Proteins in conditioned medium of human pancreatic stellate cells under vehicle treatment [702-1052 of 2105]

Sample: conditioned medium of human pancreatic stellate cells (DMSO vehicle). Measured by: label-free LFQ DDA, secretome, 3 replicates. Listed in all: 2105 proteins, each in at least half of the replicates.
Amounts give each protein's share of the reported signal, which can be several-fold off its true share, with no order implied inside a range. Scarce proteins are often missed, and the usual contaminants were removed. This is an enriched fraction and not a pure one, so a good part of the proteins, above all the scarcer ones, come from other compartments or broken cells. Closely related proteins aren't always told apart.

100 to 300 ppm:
• ABHD14B [Q96IU4]: annotated in: cytoplasm and nucleus
• ACBD3 [Q9H3P7]: annotated in: Golgi and mitochondrion
• ADAMTS12 [P58397]: annotated in: secreted and extracellular space
• ADD1 [P35611]: annotated in: cytoplasm and cytoskeleton
• ADSS2 [P30520]: annotated in: cytoplasm and mitochondrion
• ANP32A [P39687]: annotated in: nucleus and cytoplasm
• ANP32B [Q92688]: annotated in: nucleus and cytoplasm
• AP1G1 [O43747]: annotated in: Golgi and cytoplasmic vesicle
• AP2M1 [Q96CW1]: annotated in: cell membrane and membrane
• ARF4 [P18085]: annotated in: Golgi and membrane
• ARMT1 [Q9H993]
• ATP6AP1 [Q15904]: annotated in: endoplasmic reticulum and cytoplasmic vesicle
• BCAT1 [P54687]: annotated in: cytoplasm
• BPNT1 [O95861]
• C1R [P00736]: annotated in: secreted and cell surface
• CAD [P27708]: annotated in: cytoplasm and nucleus
• CAPG [P40121]: annotated in: nucleus and cytoplasm
• CAPNS1 [P04632]: annotated in: cytoplasm and cell membrane
• COLGALT1 [Q8NBJ5]: annotated in: endoplasmic reticulum
• CRK [P46108]: annotated in: cytoplasm and cell membrane
• CSDE1 [O75534]: annotated in: cytoplasm and stress granule
• CTSA [P10619]: annotated in: lysosome
• CTSZ [Q9UBR2]: annotated in: lysosome
• CUTA [O60888]
• DDAH1 [O94760]
• DDT/DDTL [P30046]: annotated in: cytoplasm
• EEF1E1 [O43324]: annotated in: cytoplasm and cytosol
• EIF3G [O75821]: annotated in: cytoplasm and nucleus
• EIF3H [O15372]: annotated in: cytoplasm
• EIF3I [Q13347]: annotated in: cytoplasm
• EIF3J [O75822]: annotated in: cytoplasm
• ERO1A [Q96HE7]: annotated in: endoplasmic reticulum and Golgi
• FBLN1 [P23142]: annotated in: secreted and extracellular space
• FBLN2 [P98095]: annotated in: secreted and extracellular space
• FH [P07954]: annotated in: mitochondrion and cytoplasm
• FKBP3 [Q00688]: annotated in: nucleus
• FTH1 [P02794]: annotated in: cytoplasm and lysosome
• G3BP2 [Q9UN86]: annotated in: cytoplasm and stress granule
• GLRX3 [O76003]: annotated in: cytoplasm and cytosol
• GNS [P15586]: annotated in: lysosome
• GOLM1 [Q8NBJ4]: annotated in: Golgi
• GORASP2 [Q9H8Y8]: annotated in: Golgi and endoplasmic reticulum
• GYG1 [P46976]: annotated in: cytoplasm and nucleus
• H3-3A/H3C15/H3-4/… [P84243]: annotated in: nucleus and chromosome
• HEXA [P06865]: annotated in: lysosome
• HNRNPH1 [P31943]: annotated in: nucleus and nucleoplasm
• HNRNPL [P14866]: annotated in: nucleus and nucleoplasm
• HNRNPU [Q00839]: annotated in: nucleus and chromosome
• HPRT1 [P00492]: annotated in: cytoplasm
• ISG15 [P05161]: annotated in: cytoplasm and secreted
• KPNA4 [O00629]: annotated in: cytoplasm and nucleus
• LAP3 [P28838]: annotated in: cytoplasm
• LDLR [P01130]: annotated in: cell membrane and membrane
• LGMN [Q99538]: annotated in: lysosome
• LIMA1 [Q9UHB6]: annotated in: cytoplasm and cell junction
• LIPA [P38571]: annotated in: lysosome
• MARS1 [P56192]: annotated in: cytoplasm and cytosol
• ME1 [P48163]: annotated in: cytoplasm
• MMP14 [P50281]: annotated in: cell membrane and melanosome
• MRC2 [Q9UBG0]: annotated in: membrane
• NAA15 [Q9BXJ9]: annotated in: cytoplasm and nucleus
• NAMPT [P43490]: annotated in: nucleus and cytoplasm
• NBL1 [P41271]: annotated in: secreted
• NEDD8 [Q15843]: annotated in: nucleus
• NMT1 [P30419]: annotated in: cytoplasm and cytosol
• NSFL1C [Q9UNZ2]: annotated in: nucleus and Golgi
• NUCKS1 [Q9H1E3]: annotated in: nucleus and chromosome
• OPTN [Q96CV9]: annotated in: cytoplasm and perinuclear region
• PACSIN2 [Q9UNF0]: annotated in: cytoplasm and cytoskeleton
• PAICS [P22234]
• PAK2 [Q13177]: annotated in: cytoplasm and nucleus
• PARVA [Q9NVD7]: annotated in: cell junction and focal adhesion
• PCBP2 [Q15366]: annotated in: nucleus and cytoplasm
• PDIA5 [Q14554]: annotated in: endoplasmic reticulum
• PDLIM1 [O00151]: annotated in: cytoplasm and cytoskeleton
• PICALM [Q13492]: annotated in: cell membrane and membrane
• PROS1 [P07225]: annotated in: secreted
• PRPS1 [P60891]
• PSMD14 [O00487]
• PSMD5 [Q16401]
• PSMD8 [P48556]
• PSME2 [Q9UL46]
• PURB [Q96QR8]: annotated in: nucleus
• RAB2A [P61019]: annotated in: endoplasmic reticulum and melanosome
• RCN2 [Q14257]: annotated in: endoplasmic reticulum
• REEP5 [Q00765]: annotated in: endoplasmic reticulum and sarcoplasmic reticulum membrane
• RELA [Q04206]: annotated in: nucleus and cytoplasm
• RPL27A [P46776]: annotated in: cytoplasm
• RPL37A [P61513]: annotated in: cytoplasm
• RPS15 [P62841]: annotated in: cytoplasm
• RTRAF [Q9Y224]: annotated in: nucleus and cytoplasm
• SBDS [Q9Y3A5]: annotated in: cytoplasm and nucleus
• SDCBP [O00560]: annotated in: cell junction and focal adhesion
• SEC24C [P53992]: annotated in: cytoplasmic vesicle and copii-coated vesicle membrane
• SEMA3C [Q99985]: annotated in: secreted
• SNU13 [P55769]: annotated in: nucleus and nucleolus
• SPAG9 [O60271]: annotated in: cytoplasm and perinuclear region
• SPOCK1 [Q08629]: annotated in: secreted and extracellular space
• STMN1 [P16949]: annotated in: cytoplasm and cytoskeleton
• TRIM28 [Q13263]: annotated in: nucleus
• TUBB2A [Q13885]: annotated in: cytoplasm and cytoskeleton
• TWF2 [Q6IBS0]: annotated in: cytoplasm and cytoskeleton
• UFM1 [P61960]: annotated in: nucleus and cytoplasm
• USP9X/USP9Y [Q93008]: annotated in: cytoplasm and cytosol
• VASP [P50552]: annotated in: cytoplasm and cytoskeleton
• VPS26A [O75436]: annotated in: cytoplasm and endosome membrane
• VPS29 [Q9UBQ0]: annotated in: cytoplasm and membrane
• XPNPEP1 [Q9NQW7]: annotated in: cytoplasm and cytosol

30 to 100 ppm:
• ABCE1 [P61221]: annotated in: cytoplasm and mitochondrion
• ABCF1 [Q8NE71]: annotated in: cytoplasm and nucleus
• ACAT2 [Q9BWD1]: annotated in: cytoplasm and cytosol
• ACO1 [P21399]: annotated in: cytoplasm and cytosol
• ADD3 [Q9UEY8]: annotated in: cytoplasm and cytoskeleton
• ADI1 [Q9BV57]: annotated in: cytoplasm and nucleus
• AP1B1 [Q10567]: annotated in: Golgi and cytoplasmic vesicle
• AP1M1 [Q9BXS5]: annotated in: Golgi and cytoplasmic vesicle
• AP3B1 [O00203]: annotated in: cytoplasmic vesicle and clathrin-coated vesicle membrane
• AP3D1 [O14617]: annotated in: cytoplasm and Golgi
• APEH [P13798]: annotated in: cytoplasm
• APRT [P07741]: annotated in: cytoplasm
• ARF1/ARF3 [P84077]: annotated in: Golgi and synapse
• ASL [P04424]
• ASS1 [P00966]: annotated in: cytoplasm and cytosol
• ATL3 [Q6DD88]: annotated in: endoplasmic reticulum
• ATP5F1B [P06576]: annotated in: mitochondrion
• ATP6V1B2 [P21281]: annotated in: apical cell membrane and melanosome
• B4GALT1 [P15291]: annotated in: Golgi and cell membrane
• BAG2 [O95816]
• BLMH [Q13867]: annotated in: cytoplasm and cytoplasmic granule
• BMP1 [P13497]: annotated in: Golgi and secreted
• BSG [P35613]: annotated in: melanosome and cell membrane
• BTF3 [P20290]: annotated in: cytoplasm and nucleus
• BZW1 [Q7L1Q6]
• CACYBP [Q9HB71]: annotated in: nucleus and cytoplasm
• CAPN1 [P07384]: annotated in: cytoplasm and cell membrane
• CASP3 [P42574]: annotated in: cytoplasm
• CBX3 [Q13185]: annotated in: nucleus
• CD63 [P08962]: annotated in: cell membrane and lysosome
• CD81 [P60033]: annotated in: cell membrane and basolateral cell membrane
• CEP170 [Q5SW79]: annotated in: cytoplasm and cytoskeleton
• CHORDC1 [Q9UHD1]
• CLEC3B [P05452]: annotated in: secreted
• CLIP1 [P30622]: annotated in: cytoplasm and cytoskeleton
• COPS2 [P61201]: annotated in: cytoplasm and nucleus
• COPS3 [Q9UNS2]: annotated in: cytoplasm and nucleus
• COPS5 [Q92905]: annotated in: cytoplasm and cytosol
• COPS6 [Q7L5N1]: annotated in: nucleus and cytoplasm
• COPZ1 [P61923]: annotated in: cytoplasm and Golgi
• CRIM1 [Q9NZV1]: annotated in: secreted and cell membrane
• CSNK2A3/CSNK2A1 [Q8NEV1]
• CTNNA1 [P35221]: annotated in: cytoplasm and cytoskeleton
• CTNNB1 [P35222]: annotated in: cytoplasm and nucleus
• CTPS1 [P17812]: annotated in: cytoplasm and cytosol
• CTSK [P43235]: annotated in: lysosome and secreted
• CZIB [Q9NWV4]
• DAB2 [P98082]: annotated in: cytoplasm and cytoplasmic vesicle
• DAG1 [Q14118]: annotated in: secreted and extracellular space
• DCTD [P32321]
• DDX17 [Q92841]: annotated in: nucleus and nucleolus
• DDX3X [A0A2R8Y5G6]
• DDX6 [P26196]: annotated in: cytoplasm and p-body
• DENR [O43583]: annotated in: cytoplasm
• DNAJC3 [Q13217]: annotated in: endoplasmic reticulum
• DNM1L [O00429]: annotated in: cytoplasm and cytosol
• DNPEP [Q9ULA0]: annotated in: cytoplasm
• DST [Q03001]: annotated in: cytoplasm and cytoskeleton
• EIF1AX [P47813]: annotated in: cytoplasm
• EIF2A [Q9BY44]
• EIF3K [Q9UBQ5]: annotated in: nucleus and cytoplasm
• EIF3M [Q7L2H7]: annotated in: cytoplasm
• EMILIN1 [Q9Y6C2]: annotated in: secreted and extracellular space
• EML4 [Q9HC35]: annotated in: cytoplasm and cytoskeleton
• ENPP2 [Q13822]: annotated in: secreted
• EPS15L1 [Q9UBC2]: annotated in: cell membrane and nucleus
• ERP44 [Q9BS26]: annotated in: endoplasmic reticulum
• ESD [P10768]: annotated in: cytoplasm and cytoplasmic vesicle
• EXT2 [Q93063]: annotated in: Golgi and endoplasmic reticulum
• FARSA [Q9Y285]: annotated in: cytoplasm
• FARSB [Q9NSD9]: annotated in: cytoplasm
• FAU [P62861]: annotated in: cytoplasm and nucleus
• FHOD1 [Q9Y613]: annotated in: cytoplasm and cytoskeleton
• FKBP2 [P26885]: annotated in: endoplasmic reticulum
• FKBP5 [Q13451]: annotated in: cytoplasm and nucleus
• FKBP7 [Q9Y680]: annotated in: endoplasmic reticulum
• FLII [Q13045]: annotated in: nucleus and cytoplasm
• FSTL3 [O95633]: annotated in: secreted and nucleus
• FUBP1 [Q96AE4]: annotated in: nucleus
• GALK1 [P51570]
• GCLC [P48506]
• GLG1 [Q92896]: annotated in: Golgi and cytoplasm
• GLUD1/GLUD2 [P00367]: annotated in: mitochondrion and endoplasmic reticulum
• GMPR2 [Q9P2T1]
• GNAI2 [P04899]: annotated in: cytoplasm and cytoskeleton
• GNPDA2 [Q8TDQ7]: annotated in: cytoplasm
• GNPNAT1 [Q96EK6]: annotated in: Golgi and endosome membrane
• GOT2 [P00505]: annotated in: mitochondrion and cell membrane
• GPS1 [Q13098]: annotated in: cytoplasm and nucleus
• GRB2 [P62993]: annotated in: nucleus and cytoplasm
• GSTM3 [P21266]: annotated in: cytoplasm
• GYS1 [P13807]
• HEBP2 [Q9Y5Z4]: annotated in: cytoplasm and mitochondrion
• HECTD3 [Q5T447]: annotated in: cytoplasm and perinuclear region
• HGS [O14964]: annotated in: cytoplasm and early endosome membrane
• HINT1 [P49773]: annotated in: cytoplasm and nucleus
• HNRNPA0 [Q13151]: annotated in: nucleus
• HNRNPF [P52597]: annotated in: nucleus and nucleoplasm
• HNRNPM [P52272]: annotated in: nucleus and nucleolus
• HSBP1 [O75506]: annotated in: nucleus
• HSPA9 [P38646]: annotated in: mitochondrion and nucleus
• IDI1 [Q13907]: annotated in: peroxisome
• IGF2R [P11717]: annotated in: Golgi and endosome membrane
• IMPA1 [P29218]: annotated in: cytoplasm
• IMPDH2 [P12268]: annotated in: cytoplasm and nucleus
• IPO9 [Q96P70]: annotated in: cytoplasm and nucleus
• ITGBL1 [O95965]: annotated in: secreted
• KHSRP [Q92945]: annotated in: nucleus and cytoplasm
• KRT18 [P05783]: annotated in: nucleus and cytoplasm
• LAMA1 [P25391]: annotated in: secreted and extracellular space
• LAMP2 [P13473]: annotated in: lysosome and endosome membrane
• LMCD1 [Q9NZU5]: annotated in: cytoplasm and nucleus
• LMO7 [Q8WWI1]
• LPP [Q93052]: annotated in: nucleus and cytoplasm
• LRRC17 [Q8N6Y2]: annotated in: secreted and extracellular space
• LRRC47 [Q8N1G4]
• LRRFIP1 [Q32MZ4]: annotated in: nucleus and cytoplasm
• MAP7D1 [Q3KQU3]: annotated in: cytoplasm and cytoskeleton
• MAT2B [Q9NZL9]
• MDK [P21741]: annotated in: secreted
• MESD [Q14696]: annotated in: endoplasmic reticulum
• METRNL [Q641Q3]: annotated in: secreted
• MFAP5 [Q13361]: annotated in: secreted and extracellular space
• MTHFD1 [P11586]: annotated in: cytoplasm
• MTR [Q99707]: annotated in: cytoplasm
• NAA10 [P41227]: annotated in: cytoplasm and nucleus
• NANS [Q9NR45]
• NAP1L4 [Q99733]: annotated in: nucleus and cytoplasm
• NAPA [P54920]: annotated in: cell membrane
• NCKAP1 [Q9Y2A7]: annotated in: cell membrane and cell projection
• NES [P48681]
• NEXN [Q0ZGT2]: annotated in: cytoplasm and cytoskeleton
• NONO [Q15233]: annotated in: nucleus and nucleolus
• NRBP1 [Q9UHY1]: annotated in: cytoplasm and cell cortex
• NSF [P46459]: annotated in: cytoplasm
• NT5E [P21589]: annotated in: cell membrane
• NUDT5 [Q9UKK9]: annotated in: nucleus
• OAF [Q86UD1]
• OSTF1 [Q92882]: annotated in: cytoplasm
• PABPC4 [Q13310]: annotated in: cytoplasm
• PAFAH1B2 [P68402]: annotated in: cytoplasm
• PALLD [Q8WX93]: annotated in: cytoplasm and cytoskeleton
• PAM [P19021]: annotated in: cytoplasmic vesicle and secretory vesicle membrane
• PCNA [P12004]: annotated in: nucleus
• PDAP1 [Q13442]
• PDGFRL [Q15198]: annotated in: secreted
• PDLIM2 [Q96JY6]: annotated in: cytoplasm and nucleus
• PDLIM4 [P50479]: annotated in: cytoplasm and cytoskeleton
• PDLIM7 [Q9NR12]: annotated in: cytoplasm and cytoskeleton
• PDXK [O00764]: annotated in: cytoplasm and cytosol
• PFDN2 [Q9UHV9]: annotated in: nucleus and cytoplasm
• PFKL [P17858]: annotated in: cytoplasm
• PFN2 [C9J0J7]
• PGM2 [Q96G03]: annotated in: cytoplasm and cytosol
• PGP [A6NDG6]
• PHPT1 [Q9NRX4]: annotated in: cytoplasm
• PITPNB [P48739]: annotated in: Golgi and endoplasmic reticulum
• PLAA [Q9Y263]: annotated in: nucleus and cytoplasm
• PLBD2 [Q8NHP8]: annotated in: lysosome
• POFUT2 [Q9Y2G5]: annotated in: endoplasmic reticulum and Golgi
• PPIC [P45877]: annotated in: cytoplasm
• PPIF [P30405]: annotated in: mitochondrion
• PPP1CB [P62140]: annotated in: cytoplasm and nucleus
• PPP1R12A [O14974]: annotated in: cytoplasm and cytoskeleton
• PPP1R14B [Q96C90]: annotated in: cytoplasm
• PPP2R2A [P63151]
• PPP3CA [Q08209]: annotated in: cytoplasm and cell membrane
• PPP5C [P53041]: annotated in: nucleus and cytoplasm
• PRCP [P42785]: annotated in: lysosome
• PRDX3 [P30048]: annotated in: mitochondrion and cytoplasm
• PRKAR1A [P10644]: annotated in: cell membrane
• PRKAR2A [P13861]: annotated in: cytoplasm and cell membrane
• PRMT5 [O14744]: annotated in: cytoplasm and nucleus
• PROCR [Q9UNN8]: annotated in: membrane
• PRSS23 [O95084]: annotated in: secreted
• PSMD4 [P55036]
• PSMD9 [O00233]
• PSME3 [P61289]: annotated in: nucleus and cytoplasm
• PSPH [P78330]: annotated in: cytoplasm and cytosol
• PTGDS [P41222]: annotated in: rough endoplasmic reticulum and nucleus
• PTPA [Q15257]: annotated in: cytoplasm and nucleus
• PURA [Q00577]: annotated in: nucleus
• PVR [P15151]: annotated in: cell membrane and secreted
• PXN [P49023]: annotated in: cytoplasm and cytoskeleton
• RAB10 [P61026]: annotated in: cytoplasmic vesicle membrane and Golgi
• RAB14 [P61106]: annotated in: recycling endosome and early endosome membrane
• RAB5C [P51148]: annotated in: cell membrane and early endosome membrane
• RAI14 [Q9P0K7]: annotated in: cytoplasm and cytoskeleton
• RALA [P11233]: annotated in: cell membrane and cleavage furrow
• RANGAP1 [P46060]: annotated in: cytoplasm and nucleus
• RAP1GDS1 [P52306]: annotated in: cytoplasm and cytosol
• RBBP7 [Q16576]: annotated in: nucleus
• RHOA [P61586]: annotated in: cell membrane and cytoplasm
• RNASE4 [P34096]: annotated in: secreted
• RO60 [P10155]: annotated in: cytoplasm
• RPL35 [P42766]: annotated in: cytoplasm
• RPL36A [P83881]: annotated in: cytoplasm
• RPS15A [P62244]: annotated in: cytoplasm and nucleus
• S100A4 [P26447]: annotated in: secreted and nucleus
• SCFD1 [Q8WVM8]: annotated in: cytoplasm and endoplasmic reticulum
• SCP2 [P22307]: annotated in: peroxisome and cytoplasm
• SEC16A [O15027]: annotated in: endoplasmic reticulum and Golgi
• SERPINB1 [P30740]: annotated in: secreted and cytoplasm
• SERPINB7 [O75635]: annotated in: cytoplasm
• SETD7 [Q8WTS6]: annotated in: nucleus and chromosome
• SF3A1 [Q15459]: annotated in: nucleus
• SF3B3 [Q15393]: annotated in: nucleus
• SIL1 [Q9H173]: annotated in: endoplasmic reticulum
• SKP1 [P63208]
• SLIT2 [O94813]: annotated in: secreted
• SMS [P52788]
• SNRPD2 [P62316]: annotated in: cytoplasm and cytosol
• SNRPN/SNRPB [P63162]: annotated in: nucleus
• SNX12 [Q9UMY4]: annotated in: membrane
• SNX6 [Q9UNH7]: annotated in: early endosome and early endosome membrane
• SQSTM1 [Q13501]: annotated in: cytoplasmic vesicle and autophagosome
• SRI [P30626]: annotated in: cytoplasm and sarcoplasmic reticulum membrane
• SRP9 [P49458]: annotated in: cytoplasm
• SRSF1 [Q07955]: annotated in: cytoplasm and nucleus
• SSBP1 [Q04837]: annotated in: mitochondrion
• STUB1 [Q9UNE7]: annotated in: cytoplasm and nucleus
• STX12 [Q86Y82]: annotated in: endosome membrane and Golgi
• SUB1 [P53999]: annotated in: nucleus
• TGM2 [P21980]: annotated in: cytoplasm and cytosol
• TGOLN2 [O43493]: annotated in: cell membrane and Golgi
• THOP1 [P52888]: annotated in: cytoplasm
• TMA7/TMA7B [Q9Y2S6]
• TMOD3 [Q9NYL9]: annotated in: cytoplasm and cytoskeleton
• TNKS1BP1 [Q9C0C2]: annotated in: nucleus and cytoplasm
• TOP1 [P11387]: annotated in: nucleus and nucleolus
• TPM1 [Q6ZN40]
• TPP1 [O14773]: annotated in: lysosome and melanosome
• TTLL12 [Q14166]: annotated in: cytoplasm and midbody
• TWF1 [Q12792]: annotated in: cytoplasm and cytoskeleton
• TXNDC12 [O95881]: annotated in: endoplasmic reticulum
• UBE2D3/UBE2D2 [P61077]: annotated in: cell membrane and endosome membrane
• UBE2K [P61086]: annotated in: cytoplasm
• UGGT1 [Q9NYU2]: annotated in: endoplasmic reticulum
• UPF1 [Q92900]: annotated in: cytoplasm and p-body
• VBP1 [P61758]: annotated in: cytoplasm and nucleus
• XPOT [O43592]: annotated in: nucleus and cytoplasm
• XYLT1 [Q86Y38]: annotated in: Golgi and secreted
• ZPR1 [O75312]: annotated in: nucleus and nucleolus